# G6pd (glucose-6-phosphate dehydrogenase), Rattus norvegicus

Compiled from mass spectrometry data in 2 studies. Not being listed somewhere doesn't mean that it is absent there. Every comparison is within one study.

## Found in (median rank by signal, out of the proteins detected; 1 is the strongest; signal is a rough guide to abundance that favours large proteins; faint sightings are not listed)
* right atrium: no. 1500 of 5700 (1 study)
* left atrium: no. 1500 of 5600 (1 study)
* right ventricle: no. 1800 of 5300 (1 study)
* left ventricle: no. 2100 of 5400 (1 study)

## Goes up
* Tbx18 transduction vs GFP transduction [neonatal rat ventricular myocytes in culture]: 1.6x (n=5)

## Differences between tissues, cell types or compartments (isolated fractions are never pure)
* left atrium vs left ventricle [heart tissue of rats]: 1.8x higher (n=3)